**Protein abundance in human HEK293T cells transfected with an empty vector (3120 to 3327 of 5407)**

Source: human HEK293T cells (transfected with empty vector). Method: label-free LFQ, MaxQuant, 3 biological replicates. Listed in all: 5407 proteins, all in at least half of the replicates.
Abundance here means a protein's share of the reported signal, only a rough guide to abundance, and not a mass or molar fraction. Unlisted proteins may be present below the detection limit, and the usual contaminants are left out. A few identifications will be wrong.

| rank | gene | accession | protein | share (ppm) | detected in |
| --- | --- | --- | --- | --- | --- |
| 3120 | CDC40 | O60508 | Pre-mRNA-processing factor 17 | 42 | 3/3 |
| 3121 | AGA | P20933 | N(4)-(beta-N-acetylglucosaminyl)-L-asparaginase | 42 | 3/3 |
| 3122 | CPT2 | P23786 | Carnitine O-palmitoyltransferase 2, mitochondrial | 42 | 3/3 |
| 3123 | DOHH | Q9BU89 | Deoxyhypusine hydroxylase | 42 | 3/3 |
| 3124 | RBM15B | Q8NDT2 | Putative RNA-binding protein 15B | 42 | 3/3 |
| 3125 | WDFY1 | Q8IWB7 | WD repeat and FYVE domain-containing protein 1 | 42 | 3/3 |
| 3126 | SIRT1 | Q96EB6 | NAD-dependent protein deacetylase sirtuin-1 | 42 | 3/3 |
| 3127 | COG4 | Q9H9E3 | Conserved oligomeric Golgi complex subunit 4 | 42 | 3/3 |
| 3128 | FKBP14 | Q9NWM8 | Peptidyl-prolyl cis-trans isomerase FKBP14 | 42 | 3/3 |
| 3129 | MECP2 | P51608 | Methyl-CpG-binding protein 2 | 42 | 3/3 |
| 3130 | ARMH3 | Q5T2E6 | Armadillo-like helical domain-containing protein 3 | 42 | 3/3 |
| 3131 | HIRIP3 | Q9BW71 | HIRA-interacting protein 3 | 42 | 3/3 |
| 3132 | NFXL1 | Q6ZNB6 | NF-X1-type zinc finger protein NFXL1 | 42 | 3/3 |
| 3133 | MIEN1 | Q9BRT3 | Migration and invasion enhancer 1 | 42 | 3/3 |
| 3134 | GNAI1 | P63096 | Guanine nucleotide-binding protein G(i) subunit alpha-1 | 42 | 3/3 |
| 3135 | C15orf40 | Q8WUR7 | UPF0235 protein C15orf40 | 42 | 3/3 |
| 3136 | MVB12A | Q96EY5 | Multivesicular body subunit 12A | 42 | 3/3 |
| 3137 | UBLCP1 | Q8WVY7 | Ubiquitin-like domain-containing CTD phosphatase 1 | 42 | 3/3 |
| 3138 | MED20 | Q9H944 | Mediator of RNA polymerase II transcription subunit 20 | 42 | 3/3 |
| 3139 | ZC3HAV1L | Q96H79 | Zinc finger CCCH-type antiviral protein 1-like | 42 | 3/3 |
| 3140 | NISCH | Q9Y2I1 | Nischarin | 42 | 3/3 |
| 3141 | RPP40 | O75818 | Ribonuclease P protein subunit p40 | 42 | 3/3 |
| 3142 | HOOK3 | Q86VS8 | Protein Hook homolog 3 | 42 | 3/3 |
| 3143 | ACSS2 | Q9NR19 | Acetyl-coenzyme A synthetase, cytoplasmic | 42 | 3/3 |
| 3144 | MAIP1 | Q8WWC4 | m-AAA protease-interacting protein 1, mitochondrial | 42 | 3/3 |
| 3145 | RP2 | O75695 | Protein XRP2 | 42 | 3/3 |
| 3146 | NEK7 | Q8TDX7 | Serine/threonine-protein kinase Nek7 | 42 | 3/3 |
| 3147 | NCAPG2 | Q86XI2 | Condensin-2 complex subunit G2 | 42 | 3/3 |
| 3148 | VPS4B | O75351 | Vacuolar protein sorting-associated protein 4B | 42 | 3/3 |
| 3149 | SPTBN2 | O15020 | Spectrin beta chain, non-erythrocytic 2 | 42 | 3/3 |
| 3150 | OTULIN | Q96BN8 | Ubiquitin thioesterase otulin | 42 | 3/3 |
| 3151 | RFC1 | P35251 | Replication factor C subunit 1 | 42 | 3/3 |
| 3152 | ERCC6L | Q2NKX8 | DNA excision repair protein ERCC-6-like | 42 | 3/3 |
| 3153 | DCUN1D5 | Q9BTE7 | DCN1-like protein 5 | 42 | 3/3 |
| 3154 | VPS18 | Q9P253 | Vacuolar protein sorting-associated protein 18 homolog | 42 | 3/3 |
| 3155 | PC | P11498 | Pyruvate carboxylase, mitochondrial | 41 | 3/3 |
| 3156 | PAWR | Q96IZ0 | PRKC apoptosis WT1 regulator protein | 41 | 3/3 |
| 3157 | ADO | Q96SZ5 | 2-aminoethanethiol dioxygenase | 41 | 3/3 |
| 3158 | EEFSEC | P57772 | Selenocysteine-specific elongation factor | 41 | 3/3 |
| 3159 | BLOC1S4 | Q9NUP1 | Biogenesis of lysosome-related organelles complex 1 subunit 4 | 41 | 3/3 |
| 3160 | MLLT11 | Q13015 | Protein AF1q | 41 | 3/3 |
| 3161 | CYFIP2 | Q96F07 | Cytoplasmic FMR1-interacting protein 2 | 41 | 3/3 |
| 3162 | PLEC | Q15149 | Plectin | 41 | 3/3 |
| 3163 | SEPTIN10 | Q9P0V9 | Septin-10 | 41 | 3/3 |
| 3164 | SPAG7 | O75391 | Sperm-associated antigen 7 | 41 | 3/3 |
| 3165 | SURF6 | O75683 | Surfeit locus protein 6 | 41 | 3/3 |
| 3166 | FECH | P22830 | Ferrochelatase, mitochondrial | 41 | 3/3 |
| 3167 | TOMM6 | Q96B49 | Mitochondrial import receptor subunit TOM6 homolog | 41 | 3/3 |
| 3168 | MRPS21 | P82921 | Small ribosomal subunit protein bS21m | 41 | 3/3 |
| 3169 | JMJD6 | Q6NYC1 | Bifunctional arginine demethylase and lysyl-hydroxylase JMJD6 | 41 | 3/3 |
| 3170 | LRRFIP2 | Q9Y608 | Leucine-rich repeat flightless-interacting protein 2 | 41 | 3/3 |
| 3171 | POLR1D | P0DPB6 | DNA-directed RNA polymerases I and III subunit RPAC2 | 41 | 3/3 |
| 3172 | HSD17B7 | P56937 | 3-keto-steroid reductase/17-beta-hydroxysteroid dehydrogenase 7 | 41 | 3/3 |
| 3173 | TMEM65 | Q6PI78 | Transmembrane protein 65 | 41 | 3/3 |
| 3174 | PLOD2 | O00469 | Procollagen-lysine,2-oxoglutarate 5-dioxygenase 2 | 41 | 3/3 |
| 3175 | DMXL1 | Q9Y485 | DmX-like protein 1 | 41 | 3/3 |
| 3176 | MIER1 | Q8N108 | Mesoderm induction early response protein 1 | 41 | 3/3 |
| 3177 | IGSF3 | O75054 | Immunoglobulin superfamily member 3 | 41 | 3/3 |
| 3178 | FLOT2 | Q14254 | Flotillin-2 | 41 | 3/3 |
| 3179 | TMX3 | Q96JJ7 | Protein disulfide-isomerase TMX3 | 41 | 3/3 |
| 3180 | SLC5A6 | Q9Y289 | Sodium-dependent multivitamin transporter | 41 | 3/3 |
| 3181 | CTDSPL2 | Q05D32 | CTD small phosphatase-like protein 2 | 41 | 3/3 |
| 3182 | LCP1 | P13796 | Plastin-2 | 40 | 3/3 |
| 3183 | OSBPL8 | Q9BZF1 | Oxysterol-binding protein-related protein 8 | 40 | 3/3 |
| 3184 | PDCD2 | Q16342 | Programmed cell death protein 2 | 40 | 3/3 |
| 3185 | BAG5 | Q9UL15 | BAG family molecular chaperone regulator 5 | 40 | 3/3 |
| 3186 | SFSWAP | Q12872 | Splicing factor, suppressor of white-apricot homolog | 40 | 3/3 |
| 3187 | ZBTB8OS | Q8IWT0 | Protein archease | 40 | 3/3 |
| 3188 | DTNBP1 | Q96EV8 | Dysbindin | 40 | 3/3 |
| 3189 | GPATCH11 | Q8N954 | G patch domain-containing protein 11 | 40 | 3/3 |
| 3190 | PGM2L1 | Q6PCE3 | Glucose 1,6-bisphosphate synthase | 40 | 3/3 |
| 3191 | SRA1 | Q9HD15 | Steroid receptor RNA activator 1 | 40 | 3/3 |
| 3192 | SEC24A | O95486 | Protein transport protein Sec24A | 40 | 3/3 |
| 3193 | YRDC | Q86U90 | Threonylcarbamoyl-AMP synthase | 40 | 3/3 |
| 3194 | TRIM27 | P14373 | Zinc finger protein RFP | 40 | 3/3 |
| 3195 | ASRGL1 | Q7L266 | Isoaspartyl peptidase/L-asparaginase | 40 | 3/3 |
| 3196 | DNAJB6 | O75190 | DnaJ homolog subfamily B member 6 | 40 | 3/3 |
| 3197 | RPRD2 | Q5VT52 | Regulation of nuclear pre-mRNA domain-containing protein 2 | 40 | 3/3 |
| 3198 | CDK9 | P50750 | Cyclin-dependent kinase 9 | 40 | 3/3 |
| 3199 | PI4K2A | Q9BTU6 | Phosphatidylinositol 4-kinase type 2-alpha | 40 | 3/3 |
| 3200 | GORAB | Q5T7V8 | RAB6-interacting golgin | 40 | 2/3 |
| 3201 | NCSTN | Q92542 | Nicastrin | 40 | 3/3 |
| 3202 | PIP5K1A | Q99755 | Phosphatidylinositol 4-phosphate 5-kinase type-1 alpha | 40 | 3/3 |
| 3203 | MPHOSPH8 | Q99549 | M-phase phosphoprotein 8 | 40 | 3/3 |
| 3204 | MTOR | P42345 | Serine/threonine-protein kinase mTOR | 40 | 3/3 |
| 3205 | TM9SF4 | Q92544 | Transmembrane 9 superfamily member 4 | 40 | 3/3 |
| 3206 | ABCC1 | P33527 | Multidrug resistance-associated protein 1 | 40 | 3/3 |
| 3207 | ZNF24 | P17028 | Zinc finger protein 24 | 40 | 3/3 |
| 3208 | RABL6 | Q3YEC7 | Rab-like protein 6 | 40 | 3/3 |
| 3209 | COX11 | Q9Y6N1 | Cytochrome c oxidase assembly protein COX11, mitochondrial | 40 | 3/3 |
| 3210 | STARD7 | Q9NQZ5 | StAR-related lipid transfer protein 7, mitochondrial | 40 | 3/3 |
| 3211 | HIF1AN | Q9NWT6 | Hypoxia-inducible factor 1-alpha inhibitor | 40 | 3/3 |
| 3212 | NOA1 | Q8NC60 | Nitric oxide-associated protein 1 | 40 | 3/3 |
| 3213 | NFRKB | Q6P4R8 | Nuclear factor related to kappa-B-binding protein | 40 | 3/3 |
| 3214 | PEX14 | O75381 | Peroxisomal membrane protein PEX14 | 40 | 3/3 |
| 3215 | BNIP1 | Q12981 | Vesicle transport protein SEC20 | 40 | 3/3 |
| 3216 | WDR41 | Q9HAD4 | WD repeat-containing protein 41 | 40 | 3/3 |
| 3217 | MARK3 | P27448 | MAP/microtubule affinity-regulating kinase 3 | 40 | 3/3 |
| 3218 | DPH2 | Q9BQC3 | 2-(3-amino-3-carboxypropyl)histidine synthase subunit 2 | 40 | 3/3 |
| 3219 | CLPTM1 | O96005 | Putative lipid scramblase CLPTM1 | 40 | 3/3 |
| 3220 | RSBN1L | Q6PCB5 | Lysine-specific demethylase RSBN1L | 40 | 3/3 |
| 3221 | CDKN2AIP | Q9NXV6 | CDKN2A-interacting protein | 39 | 3/3 |
| 3222 | CCDC134 | Q9H6E4 | Coiled-coil domain-containing protein 134 | 39 | 3/3 |
| 3223 | NUBP1 | P53384 | Cytosolic Fe-S cluster assembly factor NUBP1 | 39 | 3/3 |
| 3224 | RBBP9 | O75884 | Serine hydrolase RBBP9 | 39 | 3/3 |
| 3225 | TMX4 | Q9H1E5 | Thioredoxin-related transmembrane protein 4 | 39 | 3/3 |
| 3226 | ORC2 | Q13416 | Origin recognition complex subunit 2 | 39 | 3/3 |
| 3227 | MAX | P61244 | Protein max | 39 | 3/3 |
| 3228 | COMMD4 | Q9H0A8 | COMM domain-containing protein 4 | 39 | 3/3 |
| 3229 | STK39 | Q9UEW8 | STE20/SPS1-related proline-alanine-rich protein kinase | 39 | 3/3 |
| 3230 | ARL2 | P36404 | ADP-ribosylation factor-like protein 2 | 39 | 3/3 |
| 3231 | DIPK2A | Q8NDZ4 | Divergent protein kinase domain 2A | 39 | 3/3 |
| 3232 | PPIP5K2 | O43314 | Inositol hexakisphosphate and diphosphoinositol-pentakisphosphate kinase 2 | 39 | 3/3 |
| 3233 | RABEP1 | Q15276 | Rab GTPase-binding effector protein 1 | 39 | 3/3 |
| 3234 | CDKAL1 | Q5VV42 | Threonylcarbamoyladenosine tRNA methylthiotransferase | 39 | 3/3 |
| 3235 | DVL2 | O14641 | Segment polarity protein dishevelled homolog DVL-2 | 39 | 3/3 |
| 3236 | PRPSAP1 | Q14558 | Phosphoribosyl pyrophosphate synthase-associated protein 1 | 39 | 3/3 |
| 3237 | RADX | Q6NSI4 | RPA-related protein RADX | 39 | 3/3 |
| 3238 | ATE1 | O95260 | Arginyl-tRNA--protein transferase 1 | 39 | 3/3 |
| 3239 | UBAP2 | Q5T6F2 | Ubiquitin-associated protein 2 | 39 | 3/3 |
| 3240 | MRTFB | Q9ULH7 | Myocardin-related transcription factor B | 39 | 3/3 |
| 3241 | INCENP | Q9NQS7 | Inner centromere protein | 39 | 3/3 |
| 3242 | EIPR1 | Q53HC9 | EARP and GARP complex-interacting protein 1 | 39 | 3/3 |
| 3243 | MIPEP | Q99797 | Mitochondrial intermediate peptidase | 39 | 3/3 |
| 3244 | SMAD5 | Q99717 | Mothers against decapentaplegic homolog 5 | 39 | 3/3 |
| 3245 | HTRA2 | O43464 | Serine protease HTRA2, mitochondrial | 39 | 3/3 |
| 3246 | RBPJ | Q06330 | Recombining binding protein suppressor of hairless | 39 | 3/3 |
| 3247 | XRCC4 | Q13426 | DNA repair protein XRCC4 | 39 | 3/3 |
| 3248 | ACTR10 | Q9NZ32 | Actin-related protein 10 | 39 | 3/3 |
| 3249 | UQCC2 | Q9BRT2 | Ubiquinol-cytochrome c reductase complex assembly factor 2 | 39 | 3/3 |
| 3250 | NOSIP | Q9Y314 | Nitric oxide synthase-interacting protein | 39 | 3/3 |
| 3251 | EMC10 | Q5UCC4 | ER membrane protein complex subunit 10 | 39 | 3/3 |
| 3252 | TPMT | P51580 | Thiopurine S-methyltransferase | 39 | 3/3 |
| 3253 | PPP6R1 | Q9UPN7 | Serine/threonine-protein phosphatase 6 regulatory subunit 1 | 39 | 3/3 |
| 3254 | RABGGTA | Q92696 | Geranylgeranyl transferase type-2 subunit alpha | 39 | 3/3 |
| 3255 | ZNF787 | Q6DD87 | Zinc finger protein 787 | 39 | 3/3 |
| 3256 | ASS1 | P00966 | Argininosuccinate synthase | 39 | 3/3 |
| 3257 | FHOD1 | Q9Y613 | FH1/FH2 domain-containing protein 1 | 39 | 3/3 |
| 3258 | SMARCD1 | Q96GM5 | SWI/SNF-related matrix-associated actin-dependent regulator of chromatin subfamily D member 1 | 39 | 3/3 |
| 3259 | MAN2B1 | O00754 | Lysosomal alpha-mannosidase | 39 | 3/3 |
| 3260 | ENPP1 | P22413 | Ectonucleotide pyrophosphatase/phosphodiesterase family member 1 | 39 | 3/3 |
| 3261 | PARP2 | Q9UGN5 | Poly [ADP-ribose] polymerase 2 | 39 | 3/3 |
| 3262 | HDDC3 | Q8N4P3 | Guanosine-3',5'-bis(diphosphate) 3'-pyrophosphohydrolase MESH1 | 39 | 3/3 |
| 3263 | PAK1 | Q13153 | Serine/threonine-protein kinase PAK 1 | 39 | 3/3 |
| 3264 | MTF2 | Q9Y483 | Metal-response element-binding transcription factor 2 | 39 | 3/3 |
| 3265 | PLOD1 | Q02809 | Procollagen-lysine,2-oxoglutarate 5-dioxygenase 1 | 39 | 3/3 |
| 3266 | PANK4 | Q9NVE7 | 4'-phosphopantetheine phosphatase | 39 | 3/3 |
| 3267 | RBM27 | Q9P2N5 | RNA-binding protein 27 | 39 | 3/3 |
| 3268 | SKIC2 | Q15477 | Superkiller complex protein 2 | 39 | 3/3 |
| 3269 | PAPSS2 | O95340 | Bifunctional 3'-phosphoadenosine 5'-phosphosulfate synthase 2 | 39 | 3/3 |
| 3270 | TTC5 | Q8N0Z6 | Tetratricopeptide repeat protein 5 | 39 | 3/3 |
| 3271 | GLG1 | Q92896 | Golgi apparatus protein 1 | 39 | 3/3 |
| 3272 | SCCPDH | Q8NBX0 | Saccharopine dehydrogenase-like oxidoreductase | 39 | 3/3 |
| 3273 | GCFC2 | P16383 | Intron Large complex component GCFC2 | 39 | 3/3 |
| 3274 | IMPACT | Q9P2X3 | Protein IMPACT | 39 | 3/3 |
| 3275 | PRKACB | P22694 | cAMP-dependent protein kinase catalytic subunit beta | 39 | 3/3 |
| 3276 | METTL13 | Q8N6R0 | eEF1A lysine and N-terminal methyltransferase | 39 | 3/3 |
| 3277 | RSF1 | Q96T23 | Remodeling and spacing factor 1 | 39 | 3/3 |
| 3278 | KLC2 | Q9H0B6 | Kinesin light chain 2 | 39 | 3/3 |
| 3279 | SEC61G | P60059 | Protein transport protein Sec61 subunit gamma | 39 | 3/3 |
| 3280 | DPAGT1 | Q9H3H5 | UDP-N-acetylglucosamine--dolichyl-phosphate N-acetylglucosaminephosphotransferase | 39 | 3/3 |
| 3281 | CTSA | P10619 | Lysosomal protective protein | 39 | 2/3 |
| 3282 | TSEN15 | Q8WW01 | tRNA-splicing endonuclease subunit Sen15 | 39 | 3/3 |
| 3283 | UBE4A | Q14139 | Ubiquitin conjugation factor E4 A | 39 | 3/3 |
| 3284 | UTRN | P46939 | Utrophin | 38 | 3/3 |
| 3285 | HGH1 | Q9BTY7 | Protein HGH1 homolog | 38 | 3/3 |
| 3286 | WASL | O00401 | Actin nucleation-promoting factor WASL | 38 | 3/3 |
| 3287 | COASY | Q13057 | Bifunctional coenzyme A synthase | 38 | 3/3 |
| 3288 | SHMT1 | P34896 | Serine hydroxymethyltransferase, cytosolic | 38 | 3/3 |
| 3289 | MAP3K4 | Q9Y6R4 | Mitogen-activated protein kinase kinase kinase 4 | 38 | 3/3 |
| 3290 | MTR | Q99707 | Methionine synthase | 38 | 3/3 |
| 3291 | VPS26B | Q4G0F5 | Vacuolar protein sorting-associated protein 26B | 38 | 3/3 |
| 3292 | WDR55 | Q9H6Y2 | WD repeat-containing protein 55 | 38 | 3/3 |
| 3293 | STK10 | O94804 | Serine/threonine-protein kinase 10 | 38 | 3/3 |
| 3294 | MRPL19 | P49406 | Large ribosomal subunit protein bL19m | 38 | 3/3 |
| 3295 | WDR48 | Q8TAF3 | WD repeat-containing protein 48 | 38 | 3/3 |
| 3296 | TMT1A | Q9H8H3 | Thiol S-methyltransferase TMT1A | 38 | 3/3 |
| 3297 | GTF2H2/GTF2H2C | Q13888 | General transcription factor IIH subunit 2 | 38 | 3/3 |
| 3298 | MPP2 | Q14168 | MAGUK p55 subfamily member 2 | 38 | 3/3 |
| 3299 | GALM | Q96C23 | Galactose mutarotase | 38 | 3/3 |
| 3300 | CHD1L | Q86WJ1 | Chromodomain-helicase-DNA-binding protein 1-like | 38 | 3/3 |
| 3301 | ELP2 | Q6IA86 | Elongator complex protein 2 | 38 | 3/3 |
| 3302 | PLIN2 | Q99541 | Perilipin-2 | 38 | 3/3 |
| 3303 | SMC6 | Q96SB8 | Structural maintenance of chromosomes protein 6 | 38 | 3/3 |
| 3304 | MRPL41 | Q8IXM3 | Large ribosomal subunit protein mL41 | 38 | 3/3 |
| 3305 | DPP9 | Q86TI2 | Dipeptidyl peptidase 9 | 38 | 3/3 |
| 3306 | COG8 | Q96MW5 | Conserved oligomeric Golgi complex subunit 8 | 38 | 3/3 |
| 3307 | EXOC8 | Q8IYI6 | Exocyst complex component 8 | 38 | 3/3 |
| 3308 | WASHC2A | Q641Q2 | WASH complex subunit 2A | 38 | 3/3 |
| 3309 | SNTB2 | Q13425 | Beta-2-syntrophin | 38 | 3/3 |
| 3310 | GADD45GIP1 | Q8TAE8 | Large ribosomal subunit protein mL64 | 38 | 3/3 |
| 3311 | MORF4L1 | Q9UBU8 | Mortality factor 4-like protein 1 | 38 | 3/3 |
| 3312 | GGPS1 | O95749 | Geranylgeranyl pyrophosphate synthase | 38 | 3/3 |
| 3313 | SMPD4 | Q9NXE4 | Sphingomyelin phosphodiesterase 4 | 38 | 3/3 |
| 3314 | ZC3H7B | Q9UGR2 | Zinc finger CCCH domain-containing protein 7B | 38 | 3/3 |
| 3315 | HS1BP3 | Q53T59 | HCLS1-binding protein 3 | 38 | 3/3 |
| 3316 | FAM3C | Q92520 | Protein FAM3C | 38 | 3/3 |
| 3317 | RABGAP1 | Q9Y3P9 | Rab GTPase-activating protein 1 | 38 | 3/3 |
| 3318 | PAXX | Q9BUH6 | Protein PAXX | 38 | 3/3 |
| 3319 | TAMM41 | Q96BW9 | Phosphatidate cytidylyltransferase, mitochondrial | 38 | 3/3 |
| 3320 | FAR1 | Q8WVX9 | Fatty acyl-CoA reductase 1 | 38 | 3/3 |
| 3321 | EXOC1 | Q9NV70 | Exocyst complex component 1 | 38 | 3/3 |
| 3322 | BTAF1 | O14981 | TATA-binding protein-associated factor 172 | 38 | 3/3 |
| 3323 | FNTA | P49354 | Protein farnesyltransferase/geranylgeranyltransferase type-1 subunit alpha | 38 | 3/3 |
| 3324 | TDP2 | O95551 | Tyrosyl-DNA phosphodiesterase 2 | 38 | 3/3 |
| 3325 | GOLGA3 | Q08378 | Golgin subfamily A member 3 | 38 | 3/3 |
| 3326 | GATB | O75879 | Glutamyl-tRNA(Gln) amidotransferase subunit B, mitochondrial | 38 | 3/3 |
| 3327 | RCL1 | Q9Y2P8 | RNA 3'-terminal phosphate cyclase-like protein | 38 | 3/3 |